Pro-Gly

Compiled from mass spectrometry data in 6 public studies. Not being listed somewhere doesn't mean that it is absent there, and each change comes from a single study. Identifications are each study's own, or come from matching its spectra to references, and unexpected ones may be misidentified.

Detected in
urine (Homo sapiens) — 1 study
thyroid (Homo sapiens) — 1 study
feces (Mus musculus) — 1 study
blood plasma (Rattus norvegicus) — 1 study
hippocampus (Rattus norvegicus) — 1 study
cortex (Rattus norvegicus) — 1 study
hypothalamus (Rattus norvegicus) — 1 study
gastrocnemius muscle (Rattus norvegicus) — 1 study
skeletal muscle (vastus lateralis) (Rattus norvegicus) — 1 study
heart (Rattus norvegicus) — 1 study
kidney (Rattus norvegicus) — 1 study
adrenal gland (Rattus norvegicus) — 1 study
spleen (Rattus norvegicus) — 1 study
ovary (Rattus norvegicus) — 1 study
lung (Rattus norvegicus) — 1 study
small intestine (Rattus norvegicus) — 1 study
liver (Rattus norvegicus) — 1 study
vena cava (Rattus norvegicus) — 1 study

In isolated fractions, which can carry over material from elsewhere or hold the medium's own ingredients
HT-29 cells, culture medium (Homo sapiens) — 1 study
Caco-2 cells, culture medium (Homo sapiens) — 1 study
cultured cells, culture medium (Veillonella parvula) — 1 study

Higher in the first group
adrenal gland of young adult female F344 rats; 8 weeks of endurance training vs sedentary control, females: 2.7-fold (n=5)

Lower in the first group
feces of adult male C57BL/6 mice; specific pathogen free microbiota vs germ-free: 14-fold (n=6)